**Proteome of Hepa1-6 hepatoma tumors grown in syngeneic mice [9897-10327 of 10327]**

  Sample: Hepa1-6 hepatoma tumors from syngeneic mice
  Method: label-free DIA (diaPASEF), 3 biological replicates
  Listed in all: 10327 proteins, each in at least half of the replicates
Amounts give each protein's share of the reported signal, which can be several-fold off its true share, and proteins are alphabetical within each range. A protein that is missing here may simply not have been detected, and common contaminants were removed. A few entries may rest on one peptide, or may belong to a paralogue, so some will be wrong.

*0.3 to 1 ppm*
Symbol	Name
Aatk	Serine/threonine-protein kinase LMTK1
Abhd14a	Protein ABHD14A
Abtb1	Ankyrin repeat and BTB/POZ domain-containing protein 1
Ackr3	Atypical chemokine receptor 3
Acnat2	Acyl-coenzyme A amino acid N-acyltransferase 2
Adam23	Disintegrin and metalloproteinase domain-containing protein 23
Adamts15	A disintegrin and metalloproteinase with thrombospondin motifs 15
Adamtsl1	ADAMTS-like protein 1
Adcy4	Adenylate cyclase type 4
Ahsp	Alpha-hemoglobin-stabilizing protein
Anapc13	Anaphase-promoting complex subunit 13
Ankrd33b	Ankyrin repeat domain-containing protein 33B
Ankrd9	Ankyrin repeat domain-containing protein 9
Aqp5	Aquaporin-5
Arhgap11a	Rho GTPase-activating protein 11A
Arhgef39	Rho guanine nucleotide exchange factor 39
Armcx2	Armadillo repeat-containing X-linked protein 2
Ash1l	Histone-lysine N-methyltransferase ASH1L
Atat1	Alpha-tubulin N-acetyltransferase 1
Atp8b1	Phospholipid-transporting ATPase IC
B4galt4	Beta-1,4-galactosyltransferase 4
Batf2	Basic leucine zipper transcriptional factor ATF-like 2
Bbs2	BBSome complex member BBS2
Bbs4	BBSome complex member BBS4
Bcorl1	BCL-6 corepressor-like protein 1
Bdp1	Transcription factor TFIIIB component B'' homolog
Brca2	Breast cancer type 2 susceptibility protein homolog
Casp8ap2	CASP8-associated protein 2
Cby1	Protein chibby homolog 1
Ccdc126	Coiled-coil domain-containing protein 126
Ccdc136	Coiled-coil domain-containing protein 136
Ccnf	Cyclin-F
Ccp110	Centriolar coiled-coil protein of 110 kDa
Ccser2	Serine-rich coiled-coil domain-containing protein 2
Cd83	CD83 antigen
Cdc25c	M-phase inducer phosphatase 3
Cenpl	Centromere protein L
Cep120	Centrosomal protein of 120 kDa
Cep152	Centrosomal protein of 152 kDa
Cep83	Centrosomal protein of 83 kDa
Cep95	Centrosomal protein of 95 kDa
Cflar	CASP8 and FADD-like apoptosis regulator
Chl1	Neural cell adhesion molecule L1-like protein
Chrd	Chordin
Chst1	Carbohydrate sulfotransferase 1
Chst2	Carbohydrate sulfotransferase 2
Clcn2	Chloride channel protein 2
Cntrob	Centrobin
Corin	Atrial natriuretic peptide-converting enzyme
Crppa	D-ribitol-5-phosphate cytidylyltransferase
Ctsf	Cathepsin F
Ctsw	Cathepsin W
Cul9	Cullin-9
Cxxc5	CXXC-type zinc finger protein 5
Dcaf12	DDB1- and CUL4-associated factor 12
Disp2	Protein dispatched homolog 2
Dkk3	Dickkopf-related protein 3
Dlg4	Disks large homolog 4
Dll4	Delta-like protein 4
Dnajb5	DnaJ homolog subfamily B member 5
Dnmt3b	DNA (cytosine-5)-methyltransferase 3B
Dpep2	Dipeptidase 2
Dpy19l3	Protein C-mannosyl-transferase DPY19L3
E2f1	Transcription factor E2F1
E2f5	Transcription factor E2F5
Ednrb	Endothelin receptor type B
Egfl7	Epidermal growth factor-like protein 7
Eif1b	Eukaryotic translation initiation factor 1b
Elovl6	Very long chain fatty acid elongase 6
Emcn	Endomucin
Enox2	Ecto-NOX disulfide-thiol exchanger 2
Epha4	Ephrin type-A receptor 4
Ephb6	Ephrin type-B receptor 6
Esm1	Endothelial cell-specific molecule 1
Esr1	Estrogen receptor
Exoc3l4	Exocyst complex component 3-like protein 4
F2r	Proteinase-activated receptor 1
Faap20	Fanconi anemia core complex-associated protein 20
Faap24	Fanconi anemia core complex-associated protein 24
Fam117a	Protein FAM117A
Fam171a2	Protein FAM171A2
Fam219b	Protein FAM219B
Flrt2	Leucine-rich repeat transmembrane protein FLRT2
Fmo2	Dimethylaniline monooxygenase [N-oxide-forming] 2
Foxa2	Hepatocyte nuclear factor 3-beta
Foxm1	Forkhead box protein M1
G2e3	G2/M phase-specific E3 ubiquitin-protein ligase
Gas2l3	GAS2-like protein 3
Gask1b	Golgi-associated kinase 1B
Gdpd5	Glycerophosphodiester phosphodiesterase domain-containing protein 5
Gfra2	GDNF family receptor alpha-2
Ggt7	Glutathione hydrolase 7
Gjc1	Gap junction gamma-1 protein
Glyctk	Glycerate kinase
Gpr35	G-protein coupled receptor 35
Gstm7	Glutathione S-transferase Mu 7
Gtf3c6	General transcription factor 3C polypeptide 6
Gypc	Glycophorin-C
Gzmf	Granzyme F
Haao	3-hydroxyanthranilate 3,4-dioxygenase
Heg1	Protein HEG homolog 1
Hoxd10	Homeobox protein Hox-D10
Hspb7	Heat shock protein beta-7
Hus1b	Checkpoint protein HUS1B
Iffo2	Intermediate filament family orphan 2
Iftap	Intraflagellar transport-associated protein
Igsf11	Immunoglobulin superfamily member 11
Igsf3	Immunoglobulin superfamily member 3
Il18bp	Interleukin-18-binding protein
Il1rl2	Interleukin-1 receptor-like 2
Inhba	Inhibin beta A chain
Inmt	Indolethylamine N-methyltransferase
Insc	Protein inscuteable homolog
Insyn2a	Inhibitory synaptic factor 2A
Ipmk	Inositol polyphosphate multikinase
Ipp	Actin-binding protein IPP
Irag1	Inositol 1,4,5-triphosphate receptor associated 1
Irf4	Interferon regulatory factor 4
Irgc	Interferon-inducible GTPase 5
Jam2	Junctional adhesion molecule B
Katnip	Katanin-interacting protein
Kdr	Vascular endothelial growth factor receptor 2
Kiaa0753	Protein moonraker
Kiaa1328	Protein hinderin
Kif3c	Kinesin-like protein KIF3C
Kif5c	Kinesin heavy chain isoform 5C
Kmt2c	Histone-lysine N-methyltransferase 2C
Kmt5b	Histone-lysine N-methyltransferase KMT5B
Laptm5	Lysosomal-associated transmembrane protein 5
Large1	Xylosyl- and glucuronyltransferase LARGE1
Lat	Linker for activation of T-cells family member 1
Lcor	Ligand-dependent corepressor
Lcorl	Ligand-dependent nuclear receptor corepressor-like protein
Lef1	Lymphoid enhancer-binding factor 1
Lrig1	Leucine-rich repeats and immunoglobulin-like domains protein 1
Ly6g	Lymphocyte antigen 6G
Lyz1	Lysozyme C-1
Malrd1	MAM and LDL-receptor class A domain-containing protein 1
Mapkbp1	Mitogen-activated protein kinase-binding protein 1
Mark1	Serine/threonine-protein kinase MARK1
Mbnl3	Muscleblind-like protein 3
Mcm8	DNA helicase MCM8
Mdm1	Nuclear protein MDM1
Megf10	Multiple epidermal growth factor-like domains protein 10
Megf8	Multiple epidermal growth factor-like domains protein 8
Mettl4	N(6)-adenine-specific methyltransferase METTL4
Mfhas1	Malignant fibrous histiocytoma-amplified sequence 1 homolog
Mfsd9	Major facilitator superfamily domain-containing protein 9
Mgat4c	Alpha-1,3-mannosyl-glycoprotein 4-beta-N-acetylglucosaminyltransferase C
Mib2	E3 ubiquitin-protein ligase MIB2
Mief2	Mitochondrial dynamics protein MID49
Mknk2	MAP kinase-interacting serine/threonine-protein kinase 2
Mmgt2	Membrane magnesium transporter 2
Mmrn1	Multimerin-1
Morc4	MORC family CW-type zinc finger protein 4
Moxd1	DBH-like monooxygenase protein 1
Mtcp1	Protein p13 MTCP-1
Mutyh	Adenine DNA glycosylase
Nectin3	Nectin-3
Nectin4	Nectin-4
Nek3	Serine/threonine-protein kinase Nek3
Nek8	Serine/threonine-protein kinase Nek8
Neu2	Sialidase-2
Neurl2	Neuralized-like protein 2
Nipa1	Magnesium transporter NIPA1
Nlrp1b	NACHT, LRR and PYD domains-containing protein 1b allele 2
Notch1	Neurogenic locus notch homolog protein 1
Nphp3	Nephrocystin-3
Nprl2	GATOR1 complex protein NPRL2
Nrbp2	Nuclear receptor-binding protein 2
Nrif2	Neurotrophin receptor-interacting factor 2
Nrip1	Nuclear receptor-interacting protein 1
Nrip2	Nuclear receptor-interacting protein 2
Nrros	Transforming growth factor beta activator LRRC33
Ntn1	Netrin-1
Nuak1	NUAK family SNF1-like kinase 1
Nuggc	Nuclear GTPase SLIP-GC
Obscn	Obscurin
Oip5	Protein Mis18-beta
Paqr3	Progestin and adipoQ receptor family member 3
Patj	InaD-like protein
Pdgfra	Platelet-derived growth factor receptor alpha
Pdik1l	Serine/threonine-protein kinase PDIK1L
Pgbd5	PiggyBac transposable element-derived protein 5
Phf13	PHD finger protein 13
Piga	Phosphatidylinositol N-acetylglucosaminyltransferase subunit A
Pla2g12a	Group XIIA secretory phospholipase A2
Plcl1	Inactive phospholipase C-like protein 1
Plscr2	Phospholipid scramblase 2
Plxnc1	Plexin-C1
Pol	Retrovirus-related Pol polyprotein
Ppp1r15b	Protein phosphatase 1 regulatory subunit 15B
Ppp1r16a	Protein phosphatase 1 regulatory subunit 16A
Pradc1	Protease-associated domain-containing protein 1
Prex2	Phosphatidylinositol 3,4,5-trisphosphate-dependent Rac exchanger 2 protein
Pskh1	Serine/threonine-protein kinase H1
Ptprt	Receptor-type tyrosine-protein phosphatase T
Pyurf	Protein preY, mitochondrial
Q9CQ90	Uncharacterized protein C9orf85 homolog
Q9CRW3	UPF0538 protein C2orf76 homolog
Rab11fip2	Rab11 family-interacting protein 2
Rab11fip3	Rab11 family-interacting protein 3
Rab38	Ras-related protein Rab-38
Rad54b	DNA repair and recombination protein RAD54B
Raet1a	Retinoic acid early-inducible protein 1-alpha
Rasgrp1	RAS guanyl-releasing protein 1
Rassf8	Ras association domain-containing protein 8
Rbak	RB-associated KRAB zinc finger protein
Rbis	Ribosomal biogenesis factor
Rbm4b	RNA-binding protein 4B
Rcor2	REST corepressor 2
Reck	Reversion-inducing cysteine-rich protein with Kazal motifs
Recql4	ATP-dependent DNA helicase Q4
Reps2	RalBP1-associated Eps domain-containing protein 2
Rftn2	Raftlin-2
Rgcc	Regulator of cell cycle RGCC
Rilp	Rab-interacting lysosomal protein
Rmi1	RecQ-mediated genome instability protein 1
Rpgr	X-linked retinitis pigmentosa GTPase regulator
Rps6ka6	Ribosomal protein S6 kinase alpha-6
Rpusd1	RNA pseudouridylate synthase domain-containing protein 1
Rtn1	Reticulon-1
Sapcd2	Suppressor APC domain-containing protein 2
Satb2	DNA-binding protein SATB2
Scube3	Signal peptide, CUB and EGF-like domain-containing protein 3
Sema6d	Semaphorin-6D
Senp2	Sentrin-specific protease 2
Serpina3c	Serine protease inhibitor A3C
Sesn1	Sestrin-1
Sgcg	Gamma-sarcoglycan
Sh2d5	SH2 domain-containing protein 5
Sh3yl1	SH3 domain-containing YSC84-like protein 1
Shf	SH2 domain-containing adapter protein F
Shroom1	Protein Shroom1
Shroom3	Protein Shroom3
Siah2	E3 ubiquitin-protein ligase SIAH2
Slamf6	SLAM family member 6
Slamf7	SLAM family member 7
Slc1a3	Excitatory amino acid transporter 1
Slc25a23	Mitochondrial adenyl nucleotide antiporter SLC25A23
Slc26a6	Solute carrier family 26 member 6
Slc27a6	Long-chain fatty acid transport protein 6
Slc2a9	Solute carrier family 2, facilitated glucose transporter member 9
Slc35c2	Solute carrier family 35 member C2
Slc35g1	Solute carrier family 35 member G1
Slc49a3	Solute carrier family 49 member A3
Slc9b2	Sodium/hydrogen exchanger 9B2
Slc9c1	Solute carrier family 9 member C1
Slf1	SMC5-SMC6 complex localization factor protein 1
Smim13	Small integral membrane protein 13
Snai1	Zinc finger protein SNAI1
Snapc2	snRNA-activating protein complex subunit 2
Snrnp35	U11/U12 small nuclear ribonucleoprotein 35 kDa protein
Spring1	SREBP regulating gene protein
Srgap3	SLIT-ROBO Rho GTPase-activating protein 3
Ssc5d	Soluble scavenger receptor cysteine-rich domain-containing protein SSC5D
Ssh2	Protein phosphatase Slingshot homolog 2
St3gal3	CMP-N-acetylneuraminate-beta-1,4-galactoside alpha-2,3-sialyltransferase
Stab2	Stabilin-2
Stc2	Stanniocalcin-2
Stk35	Serine/threonine-protein kinase 35
Syn1	Synapsin-1
Sync	Syncoilin
Taf1c	TATA box-binding protein-associated factor RNA polymerase I subunit C
Taf4b	Transcription initiation factor TFIID subunit 4B
Talpid3	Protein TALPID3
Tatdn3	Putative deoxyribonuclease TATDN3
Tbx15	T-box transcription factor TBX15
Tek	Angiopoietin-1 receptor
Tet3	Methylcytosine dioxygenase TET3
Themis	Protein THEMIS
Tlr1	Toll-like receptor 1
Tmem132a	Transmembrane protein 132A
Tmem134	Transmembrane protein 134
Tmem267	Transmembrane protein 267
Tmem40	Transmembrane protein 40
Tmem51	Transmembrane protein 51
Tmtc2	Protein O-mannosyl-transferase TMTC2
Tnmd	Tenomodulin
Tpd52l1	Tumor protein D53
Ttc3	E3 ubiquitin-protein ligase TTC3
Tube1	Tubulin epsilon chain
Tyro3	Tyrosine-protein kinase receptor TYRO3
Ubn1	Ubinuclein-1
Ubox5	RING finger protein 37
Ucp2	Dicarboxylate carrier UCP2
Usp26	Ubiquitin carboxyl-terminal hydrolase 26
Usp37	Ubiquitin carboxyl-terminal hydrolase 37
Usp54	Ubiquitin carboxyl-terminal hydrolase 54
Ust	Uronyl 2-sulfotransferase
Vangl2	Vang-like protein 2
Vegfd	Vascular endothelial growth factor D
Vstm4	V-set and transmembrane domain-containing protein 4
Wdr53	WD repeat-containing protein 53
Wnk3	Serine/threonine-protein kinase WNK3
Wnt5a/Wnt5b	Protein Wnt-5a
Xrcc3	DNA repair protein XRCC3
Xylt1	Xylosyltransferase 1
Yju2b	Probable splicing factor YJU2B
Zbtb48	Zinc finger and BTB domain-containing protein 48
Zc3h12a	Endoribonuclease ZC3H12A
Zc3h3	Zinc finger CCCH domain-containing protein 3
Zc3h6	Zinc finger CCCH domain-containing protein 6
Zdhhc14	Palmitoyltransferase ZDHHC14
Zdhhc2	Palmitoyltransferase ZDHHC2
Zfp1	Zinc finger protein 1
Zfp14	Zinc finger protein 14
Zfp36	mRNA decay activator protein ZFP36
Zfp60	Zinc finger protein 60
Zic1/Zic3/Zic5	Zinc finger protein ZIC 1
Zmat1	Zinc finger matrin-type protein 1
Znf32	Zinc finger protein 32
Znf354b	Zinc finger protein 354B
Znf445	Zinc finger protein 445
Zswim1	Zinc finger SWIM domain-containing protein 1

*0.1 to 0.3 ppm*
Gene	Protein
Abca13	ATP-binding cassette sub-family A member 13
Adamts7	A disintegrin and metalloproteinase with thrombospondin motifs 7
Arap2	Arf-GAP with Rho-GAP domain, ANK repeat and PH domain-containing protein 2
Areg	Amphiregulin
Arl10	ADP-ribosylation factor-like protein 10
Arl5c	ADP-ribosylation factor-like protein 5C
Bank1	B-cell scaffold protein with ankyrin repeats
Bmp10	Bone morphogenetic protein 10
Bmp4	Bone morphogenetic protein 4
Bmper	BMP-binding endothelial regulator protein
Boc	Brother of CDO
Brsk2	Serine/threonine-protein kinase BRSK2
C2cd6	Cation channel sperm-associated targeting subunit tau
Caprin2	Caprin-2
Ccdc82	Coiled-coil domain-containing protein 82
Cebpd	CCAAT/enhancer-binding protein delta
Cemip	Cell migration-inducing and hyaluronan-binding protein
Cmc4	Cx9C motif-containing protein 4
Comp	Cartilage oligomeric matrix protein
Csf1	Macrophage colony-stimulating factor 1
Ctnnd2	Catenin delta-2
Cyp26b1	Cytochrome P450 26B1
Dedd	Death effector domain-containing protein
Dyrk1b	Dual specificity tyrosine-phosphorylation-regulated kinase 1B
Fancm	Fanconi anemia group M protein homolog
Fuz	Protein fuzzy homolog
Gcna	Germ cell nuclear acidic protein
Gpatch2	G patch domain-containing protein 2
Gpc3	Glypican-3
Gpr161	G-protein coupled receptor 161
Gypa	Glycophorin-A
Hamp	Hepcidin
Higd2a	HIG1 domain family member 2A
Hlx	H2.0-like homeobox protein
Hsh2d	Hematopoietic SH2 domain-containing protein
Igdcc4	Immunoglobulin superfamily DCC subclass member 4
Igsf10	Immunoglobulin superfamily member 10
Ikzf2	Zinc finger protein Helios
Kcnk18	Potassium channel subfamily K member 18
Kcnt1	Potassium channel subfamily T member 1
Kctd2	BTB/POZ domain-containing protein KCTD2
Kiaa0232	Uncharacterized protein KIAA0232
Lfng	Beta-1,3-N-acetylglucosaminyltransferase lunatic fringe
Mapk6	Mitogen-activated protein kinase 6
Mcm9	DNA helicase MCM9
Mfap4	Microfibril-associated glycoprotein 4
Mt3	Metallothionein-3
Mtss2	Protein MTSS 2
Myo15a	Unconventional myosin-XV
Naa60	N-alpha-acetyltransferase 60
Nat8f2	N-acetyltransferase family 8 member 2
Nell2	Protein kinase C-binding protein NELL2
Nucks1	Nuclear ubiquitous casein and cyclin-dependent kinase substrate 1
Ogfrl1	Opioid growth factor receptor-like protein 1
Olfm1	Noelin
Pcnx1	Pecanex-like protein 1
Ppp1r3f	Protein phosphatase 1 regulatory subunit 3F
Q8K207	Uncharacterized protein C1orf21 homolog
Rab15	Ras-related protein Rab-15
Ramp2	Receptor activity-modifying protein 2
Rasgrp4	RAS guanyl-releasing protein 4
Rnf217	E3 ubiquitin-protein ligase RNF217
Sall3	Sal-like protein 3
Sfrp2	Secreted frizzled-related protein 2
Sgca	Alpha-sarcoglycan
Skint11	Selection and upkeep of intraepithelial T-cells protein 11
Slc16a6	Monocarboxylate transporter 7
Slc19a3	Thiamine transporter 2
Slc24a4	Sodium/potassium/calcium exchanger 4
Slc41a2	Solute carrier family 41 member 2
Smc1b	Structural maintenance of chromosomes protein 1B
Smim11	Small integral membrane protein 11
Smoc2	SPARC-related modular calcium-binding protein 2
Sprtn	DNA-dependent metalloprotease SPRTN
Syce2	Synaptonemal complex central element protein 2
Sytl4	Synaptotagmin-like protein 4
Tenm1	Teneurin-1
Tet2	Methylcytosine dioxygenase TET2
Tgfa	Protransforming growth factor alpha
Tiam2	Rho guanine nucleotide exchange factor TIAM2
Tmco4	Transmembrane and coiled-coil domain-containing protein 4
Trerf1	Transcriptional-regulating factor 1
Tspan1	Tetraspanin-1
Tyrp1	5,6-dihydroxyindole-2-carboxylic acid oxidase
Vmn1r50	Vomeronasal type-1 receptor 50
Wbp1l	WW domain binding protein 1-like
Xk	Endoplasmic reticulum membrane adapter protein XK
Zbtb17	Zinc finger and BTB domain-containing protein 17
Zbtb3	Zinc finger and BTB domain-containing protein 3
Zdhhc9	Palmitoyltransferase ZDHHC9
Zfp54	Zinc finger protein 54
Zscan12	Zinc finger and SCAN domain-containing protein 12
Zscan20	Zinc finger and SCAN domain-containing protein 20

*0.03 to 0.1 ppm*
Id	Name
Ccdc39	Coiled-coil domain-containing protein 39
Cxcr3	C-X-C chemokine receptor type 3
Drd4	D(4) dopamine receptor
Eeig1	Early estrogen-induced gene 1 protein
Efna3	Ephrin-A3
Guca1b	Guanylyl cyclase-activating protein 2
Hamp2	Hepcidin-2
Naip1	Baculoviral IAP repeat-containing protein 1a
Nat1	Arylamine N-acetyltransferase 1
Q8BP99	UPF0500 protein C1orf216 homolog
Q8R3C1	Uncharacterized protein C2orf42 homolog
Q9D8L0	Uncharacterized protein C11orf52 homolog
Reg3g	Regenerating islet-derived protein 3-gamma
Siglec10	Sialic acid-binding Ig-like lectin 10
Slc4a8	Electroneutral sodium bicarbonate exchanger 1
Stk33	Serine/threonine-protein kinase 33
Tdrd12	Putative ATP-dependent RNA helicase TDRD12
Znf271	Zinc finger protein 271
Znf423	Zinc finger protein 423
Znf436	Zinc finger protein 436
Znf518a	Zinc finger protein 518A
Zswim7	Zinc finger SWIM domain-containing protein 7

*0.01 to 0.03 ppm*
Gene name	Name
Tektl1	Tektin-like protein 1